## Ganab (Neutral alpha-glucosidase AB) in Mus musculus [Q8BHN3] (entries 1 to 281 of 563)

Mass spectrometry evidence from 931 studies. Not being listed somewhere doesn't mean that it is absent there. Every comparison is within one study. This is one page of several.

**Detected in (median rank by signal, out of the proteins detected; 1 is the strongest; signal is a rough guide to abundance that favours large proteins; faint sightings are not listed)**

• KP-1 cells	rank 32 of 3600 (1 study)
• NSC-34 cells	rank 53 of 6300 (1 study)
• lymph node fibroblastic reticular cells	rank 39 of 2800 (1 study)
• proximal colon	rank 67 of 5900 (1 study)
• KPK cells	rank 57 of 3700 (1 study)
• distal colon	rank 76 of 6000 (1 study)
• MIN6 cells	rank 86 of 5600 (2 studies, 30 to 140)
• spinal cord neural stem cells	rank 96 of 5400 (1 study)
• hepatocellular carcinoma tumor	rank 44 of 1100 (1 study)
• Y1 cells	rank 78 of 3400 (1 study)
• cortical cultures (Mus musculus with Human alphaherpesvirus 1)	rank 91 of 4100 (1 study)
• kidney medullary cells	rank 96 of 4200 (1 study)
• embryo head	rank 130 of 7400 (1 study)
• reprogrammed hepatocytes	rank 99 of 3800 (1 study)
• fibroblasts	rank 130 of 6400 (2 studies, 110 to 150)
• LM3 cells	rank 130 of 5800 (1 study)
• pancreatic islets	rank 140 of 5500 (7 studies, 63 to 370)
• liver endothelial cells	rank 120 of 4100 (1 study)
• podocytes	rank 140 of 5500 (2 studies, 86 to 200)
• lacrimal gland	rank 73 of 1500 (1 study)
• NCU10K cells	rank 120 of 3600 (1 study)
• glomeruli	rank 200 of 9700 (1 study)
• lineage-negative bone marrow cells	rank 130 of 4000 (1 study)
• EpH4 cells	rank 87 of 1800 (1 study)
• colon epithelium (Mus musculus with Citrobacter rodentium)	rank 160 of 6300 (1 study)
• mIMCD-3 cells	rank 150 of 5100 (2 studies, 120 to 180)
• sublingual gland	rank 130 of 3900 (1 study)
• alveolar type 2 cells	rank 130 of 3700 (1 study)
• dendritic cells	rank 52 of 560 (1 study)
• dorsal root ganglion macrophages	rank 97 of 1900 (1 study)
• colon epithelial cells	rank 160 of 4700 (5 studies, 140 to 260)
• lung fibroblasts	rank 190 of 7100 (1 study)
• activated CD4+ T cells	rank 160 of 4600 (2 studies, 130 to 180)
• pericytes	rank 170 of 5000 (1 study)
• small intestine epithelium	rank 150 of 4200 (2 studies, 150 to 160)
• intestinal organoids	rank 160 of 4600 (3 studies, 140 to 290)
• somites	rank 210 of 7500 (1 study)
• anterior presomitic mesoderm	rank 210 of 7500 (1 study)
• type II pneumocytes	rank 97 of 1600 (1 study)
• N9 microglia	rank 200 of 6300 (1 study)
• Ba/F3 cells	rank 180 of 4900 (3 studies, 170 to 180)
• AML cells	rank 190 of 5600 (1 study)
• cortical astrocytes	rank 160 of 3900 (2 studies, 140 to 180)
• bone marrow inflammatory monocytes	rank 220 of 6700 (1 study)
• posterior presomitic mesoderm	rank 230 of 7400 (1 study)
• preosteoclasts	rank 200 of 5600 (1 study)
• GT1-7 cells	rank 160 of 3700 (1 study)
• spermatocytes	rank 230 of 7000 (1 study)
• CGR8 cells	rank 210 of 6000 (1 study)
• J774A.1 cells	rank 210 of 5900 (1 study)
• MutuDC cells	rank 220 of 6400 (1 study)
• forepaw	rank 170 of 3500 (1 study)
• skin fibroblasts	rank 210 of 5400 (1 study)
• ML-1 cells	rank 250 of 7000 (1 study)
• mini-oocytes	rank 230 of 6000 (1 study)
• naive CD4+ T cells	rank 180 of 3500 (4 studies, 140 to 380)
• iKras PDAC cells	rank 220 of 5100 (1 study)
• bEnd.3 cells	rank 230 of 5300 (2 studies, 130 to 330)
• jejunum	rank 210 of 4500 (4 studies, 83 to 740)
• ovary	rank 270 of 6900 (2 studies, 150 to 380)
• spleen B cells	rank 260 of 5900 (2 studies, 240 to 280)
• pancreatic beta cells	rank 180 of 2700 (2 studies, 170 to 180)
• pulmonary artery smooth muscle cells	rank 160 of 2200 (1 study)
• colon secretory progenitor cells	rank 110 of 1100 (1 study)
• cytotoxic T cells	rank 280 of 6600 (5 studies, 250 to 330)
• blood basophils	rank 210 of 3700 (1 study)
• submandibular gland	rank 220 of 3900 (1 study)
• neural stem cells	rank 210 of 3600 (4 studies, 69 to 430)
• cortical cultures	rank 180 of 2700 (2 studies, 120 to 250)
• NIH-3T3 cells	rank 230 of 4100 (10 studies, middle half 190 to 290)
• gastruloids	rank 260 of 5000 (1 study)
• activated B cells	rank 330 of 7800 (2 studies, 300 to 370)
• embryonic fibroblasts	rank 260 of 4800 (26 studies, middle half 210 to 380)
• lung tumor	rank 270 of 5000 (2 studies, 220 to 320)
• bone marrow monocytes	rank 250 of 4100 (1 study)
• cortico-hippocampal neurons	rank 240 of 3800 (1 study)
• blood progenitor cells	rank 360 of 8300 (1 study)
• back skin	rank 240 of 3600 (1 study)
• RAW264.7 cells	rank 240 of 3800 (6 studies, 25 to 360)
• tail tendon	rank 190 of 2300 (1 study)
• retinal progenitor cells	rank 280 of 4700 (1 study)
• colon absorptive progenitor cells	rank 170 of 1600 (1 study)
• epididymal white adipose tissue	rank 290 of 4800 (5 studies, 140 to 1100)
• head	rank 310 of 5800 (1 study)
• small cell lung cancer cells	rank 310 of 5700 (1 study)
• spleen T cells	rank 240 of 3300 (1 study)
• neocortex	rank 300 of 5100 (1 study)
• colon (Mus musculus with Citrobacter rodentium)	rank 290 of 4700 (1 study)
• LLC cells	rank 310 of 5500 (1 study)
• peritoneal mast cells	rank 300 of 4700 (1 study)
• forebrain excitatory neurons	rank 290 of 4700 (1 study)
• intestinal epithelial cells	rank 370 of 7300 (1 study)
• cecum	rank 280 of 4200 (1 study)
• nucleus pulposus	rank 280 of 4300 (1 study)
• spinal cord macrophages	rank 400 of 8400 (1 study)
• BMA3.1A7 cells	rank 330 of 5500 (1 study)
• B cells	rank 340 of 6000 (3 studies, 310 to 520)
• colon enterocytes	rank 170 of 1500 (1 study)
• calvarial osteoblasts	rank 310 of 4800 (1 study)
• lung tumor-derived cells	rank 190 of 1800 (1 study)
• large intestine	rank 380 of 7300 (1 study)
• MEF cells	rank 320 of 5100 (1 study)
• muscle satellite cells	rank 230 of 2700 (1 study)
• primary myoblasts	rank 320 of 5000 (2 studies, 120 to 520)
• natural killer cells	rank 300 of 4600 (2 studies, 300 to 310)
• neural retina	rank 360 of 6200 (2 studies, 310 to 420)
• intestinal juice	rank 88 of 360 (1 study)
• brain endothelial cells	rank 260 of 3100 (7 studies, 93 to 370)
• thymus	rank 410 of 7800 (3 studies, 130 to 590)
• embryonic cerebral cortex	rank 370 of 6200 (2 studies, 360 to 380)
• colon tuft cells	rank 140 of 830 (1 study)
• colon crypt stem cells	rank 190 of 1600 (1 study)
• tear fluid	rank 170 of 1300 (2 studies, 70 to 270)
• osteoclasts	rank 280 of 3400 (1 study)
• pancreas	rank 340 of 4800 (4 studies, 120 to 580)
• lung adenocarcinoma cells	rank 360 of 5500 (1 study)
• immortalized bone marrow-derived macrophages	rank 330 of 4400 (5 studies, 240 to 960)
• bone marrow pro/pre-B cells	rank 320 of 4200 (1 study)
• cortical thymic epithelial cells	rank 270 of 2900 (1 study)
• Neuro-2a cells	rank 360 of 5200 (4 studies, 180 to 420)
• hepatoma cells	rank 460 of 8600 (1 study)
• glomerular endothelial cells	rank 320 of 4000 (1 study)
• muscle stem cells	rank 380 of 5900 (2 studies, 220 to 550)
• germinal vesicle oocytes	rank 310 of 3800 (2 studies, 300 to 320)
• Hoxb8 progenitor cells	rank 350 of 4800 (1 study)
• bone marrow-derived dendritic cells (Mus musculus with Murine coronavirus)	rank 260 of 2600 (1 study)
• CLU177 cells	rank 330 of 4100 (1 study)
• leukemia stem cells	rank 400 of 6100 (2 studies, 310 to 480)
• gonadal adipose tissue	rank 410 of 6400 (1 study)
• tenocytes	rank 400 of 6200 (1 study)
• cancer-associated fibroblasts	rank 380 of 5500 (1 study)
• mixed forebrain culture	rank 300 of 3300 (1 study)
• gonadal white adipose tissue	rank 170 of 1000 (1 study)
• lung neutrophils	rank 330 of 4000 (2 studies, 300 to 360)
• Hoxb8-FL cells	rank 260 of 2600 (1 study)
• MPC3 cells	rank 260 of 2500 (1 study)
• colon	rank 300 of 3300 (12 studies, middle half 240 to 460)
• spermatogonia	rank 410 of 5900 (2 studies, 340 to 480)
• IMG microglial cells	rank 480 of 7700 (2 studies, 440 to 510)
• intestine	rank 420 of 6000 (4 studies, 260 to 910)
• MII oocytes	rank 390 of 5200 (3 studies, 200 to 470)
• Paneth cells (Mus musculus with Salmonella enterica)	rank 370 of 4600 (1 study)
• Paneth cells	rank 370 of 4600 (1 study)
• Th2 cells	rank 460 of 7200 (2 studies, 150 to 770)
• Th17 cells	rank 370 of 4600 (2 studies, 330 to 410)
• Hoxb8-derived macrophages	rank 390 of 5100 (2 studies, 350 to 430)
• T-cell blasts	rank 350 of 4100 (1 study)
• kidney tubules	rank 430 of 6100 (2 studies, 390 to 460)
• cortical neurons (Mus musculus with West Nile virus)	rank 380 of 4800 (1 study)
• calvaria	rank 370 of 4600 (1 study)
• testis	rank 400 of 5200 (9 studies, middle half 320 to 450)
• bone marrow-derived macrophages	rank 330 of 3600 (13 studies, middle half 200 to 440)
• splenic red pulp macrophages	rank 450 of 6400 (1 study)
• lens	rank 310 of 3100 (2 studies, 300 to 320)
• embryo	rank 410 of 5400 (2 studies, 400 to 430)
• sperm	rank 360 of 4200 (3 studies, 48 to 640)
• hematopoietic progenitor cells	rank 460 of 6600 (1 study)
• liver sinusoidal endothelial cells	rank 460 of 6500 (1 study)
• subcutaneous adipose tissue	rank 450 of 6200 (2 studies, 400 to 490)
• monocytic MDSCs	rank 250 of 1900 (1 study)
• B16 cells	rank 430 of 5600 (1 study)
• visceral adipose tissue	rank 460 of 6300 (2 studies, 380 to 530)
• pancreatic cancer cells	rank 480 of 7100 (1 study)
• dorsal root ganglion	rank 520 of 7900 (3 studies, 130 to 670)
• AML12 cells	rank 440 of 5600 (2 studies, 280 to 610)
• bone marrow neutrophils	rank 370 of 3700 (4 studies, 160 to 540)
• cardiac endothelial cells	rank 280 of 2100 (1 study)
• adipose tissue	rank 500 of 6500 (1 study)
• mesangial cells	rank 370 of 3500 (1 study)
• cardiac outflow tract	rank 500 of 6200 (1 study)
• neuroblastoma tumor	rank 570 of 8200 (2 studies, 400 to 750)
• gonadal white adipocytes	rank 550 of 7600 (1 study)
• CD4+ T cells	rank 500 of 6100 (9 studies, middle half 300 to 630)
• cultured microglia	rank 530 of 7000 (1 study)
• activated splenocytes	rank 450 of 5000 (1 study)
• cultured hippocampal neurons	rank 420 of 4400 (1 study)
• bone marrow-derived dendritic cells	rank 340 of 2900 (2 studies, 260 to 420)
• naive CD8+ T cells	rank 440 of 4700 (2 studies, 380 to 500)
• embryonic stem cells	rank 460 of 5000 (25 studies, middle half 340 to 650)
• 1-cell embryo	rank 290 of 2000 (2 studies, 260 to 320)
• liver	rank 440 of 4500 (97 studies, middle half 260 to 540)
• kidney	rank 440 of 4600 (26 studies, middle half 340 to 690)
• kidney (Mus musculus with Mouse kidney parvovirus)	rank 300 of 2100 (1 study)
• pluripotent stem cells	rank 560 of 7000 (1 study)
• hippocampal neurons	rank 570 of 7300 (2 studies, 340 to 800)
• peritoneal macrophages	rank 550 of 6800 (1 study)
• γδT17 cells	rank 520 of 6100 (1 study)
• CD8+ T cells	rank 540 of 6500 (15 studies, middle half 360 to 710)
• full-grown oocytes	rank 380 of 3200 (2 studies, 320 to 450)
• oocytes	rank 360 of 2800 (6 studies, 260 to 1100)
• peritoneal exudate cells	rank 470 of 4700 (1 study)
• TtT/GF cells	rank 300 of 2000 (1 study)
• 3T3-L1 adipocytes	rank 370 of 3000 (1 study)
• small intestine	rank 530 of 6000 (2 studies, 390 to 680)
• late 1-cell embryo	rank 500 of 5200 (2 studies, 430 to 570)
• forearm bone	rank 560 of 6400 (1 study)
• subcutaneous white adipose tissue	rank 540 of 6100 (3 studies, 380 to 620)
• MC3T3 cells	rank 150 of 480 (1 study)
• thoracic aorta	rank 630 of 7900 (1 study)
• inhibitory forebrain neurons	rank 440 of 3800 (1 study)
• B16-F10 cells	rank 620 of 7400 (1 study)
• hepatocytes	rank 520 of 5300 (4 studies, 120 to 1800)
• MH22a cells	rank 570 of 6300 (1 study)
• T cells	rank 510 of 5100 (4 studies, 490 to 530)
• Purkinje cells	rank 370 of 2600 (1 study)
• retina	rank 400 of 3000 (16 studies, middle half 180 to 520)
• pelvis	rank 570 of 6100 (1 study)
• C2C12 cells	rank 570 of 6100 (2 studies, 550 to 600)
• microglia	rank 550 of 5600 (10 studies, middle half 430 to 610)
• lung	rank 530 of 5000 (22 studies, middle half 410 to 650)
• metaphase II oocytes	rank 310 of 1600 (1 study)
• CT26 cells	rank 350 of 2100 (1 study)
• stomach	rank 670 of 7700 (3 studies, 560 to 830)
• Hoxb8-derived neutrophils	rank 480 of 3900 (1 study)
• spleen	rank 600 of 6100 (13 studies, middle half 400 to 650)
• ileum	rank 310 of 1600 (3 studies, 68 to 340)
• pancreatic cancer organoids	rank 550 of 5100 (1 study)
• cerebral microvessels	rank 370 of 2300 (1 study)
• BV-2 cells	rank 610 of 6000 (5 studies, 230 to 740)
• pancreatic epithelial cells	rank 570 of 5400 (1 study)
• liver-recruited macrophages	rank 530 of 4600 (1 study)
• trachea	rank 280 of 1300 (1 study)
• hippocampal slice culture	rank 330 of 1800 (1 study)
• prefrontal cortex	rank 600 of 5600 (4 studies, 560 to 820)
• prostate	rank 450 of 3100 (2 studies, 310 to 580)
• cortical neurons	rank 560 of 4900 (9 studies, middle half 440 to 620)
• aorta	rank 480 of 3600 (5 studies, 260 to 710)
• activated T cells	rank 390 of 2300 (1 study)
• cornea	rank 260 of 1000 (2 studies, 260 to 270)
• late 2-cell embryo	rank 600 of 5200 (2 studies, 500 to 700)
• paw skin	rank 690 of 6900 (2 studies, 660 to 730)
• sciatic nerve	rank 680 of 6400 (5 studies, 140 to 760)
• PMJ2-R cells	rank 160 of 370 (1 study)
• astrocytes	rank 700 of 6800 (2 studies, 470 to 930)
• superior mesenteric artery	rank 420 of 2400 (1 study)
• cochlea	rank 310 of 1300 (1 study)
• splenic CD4+ T cells	rank 350 of 1700 (1 study)
• blastocyst	rank 560 of 4300 (4 studies, 300 to 1300)
• spinal cord stem cell cultures	rank 600 of 4900 (1 study)
• induced regulatory T cells	rank 530 of 3800 (1 study)
• 2-cell embryo	rank 370 of 1800 (2 studies, 350 to 400)
• diaphragm	rank 690 of 6100 (1 study)
• seminal vesicle	rank 210 of 560 (1 study)
• saliva	rank 470 of 2700 (1 study)
• lung endothelial cells	rank 270 of 900 (1 study)
• neural progenitor cells	rank 440 of 2400 (3 studies, 370 to 460)
• round spermatids	rank 710 of 6100 (2 studies, 580 to 850)
• cortical projection neurons	rank 350 of 1400 (1 study)
• gastric epithelial cells	rank 610 of 4400 (1 study)
• suprachiasmatic nucleus	rank 360 of 1500 (1 study)
• dentate gyrus granule cell layer	rank 560 of 3700 (1 study)
• forebrain	rank 640 of 4700 (2 studies, 340 to 940)
• rod photoreceptors	rank 310 of 1100 (1 study)
• lymph node T cells	rank 800 of 7000 (1 study)
• marginal zone B cells	rank 670 of 4900 (1 study)
• LSK hematopoietic stem and progenitor cells	rank 370 of 1500 (1 study)
• splenic marginal zone B cells	rank 670 of 4900 (1 study)
• cornea (Mus musculus with Homo sapiens)	rank 280 of 830 (1 study)
• ileum (Mus musculus with Schistosoma mansoni)	rank 320 of 1100 (1 study)
• brown adipose tissue	rank 650 of 4300 (11 studies, middle half 550 to 760)
• primary neurons	rank 710 of 5000 (2 studies, 620 to 800)
• hippocampal CA pyramidal cell layer	rank 610 of 3800 (1 study)
• circle of Willis	rank 640 of 4000 (1 study)
• midbrain	rank 720 of 5100 (1 study)
• cortical GFP-negative cells	rank 640 of 3900 (2 studies, 510 to 770)
• macrophages	rank 770 of 5500 (2 studies, 400 to 1200)
• olfactory bulb	rank 630 of 3600 (3 studies, 400 to 1500)
• thalamus	rank 750 of 5200 (2 studies, 630 to 880)
• preCFU-E bone marrow progenitors	rank 700 of 4400 (1 study)
• preMegE bone marrow progenitors	rank 690 of 4200 (1 study)
• femur	rank 660 of 3700 (2 studies, 590 to 720)
• C2C12 myoblasts	rank 440 of 1700 (1 study)
• intestinal crypts	rank 660 of 3800 (2 studies, 410 to 910)
• granulosa cells	rank 610 of 3200 (1 study)
• glomerulus	rank 710 of 4200 (5 studies, 300 to 2100)
• aortic arch	rank 490 of 1900 (2 studies, 240 to 730)
• pre-B cells	rank 610 of 3000 (2 studies, 480 to 740)
• brain	rank 740 of 4400 (45 studies, middle half 580 to 960)
• ventral tegmental area	rank 640 of 3200 (1 study)
• oocytes and preimplantation embryos	rank 580 of 2600 (1 study)
• middle cerebral artery	rank 370 of 1100 (1 study)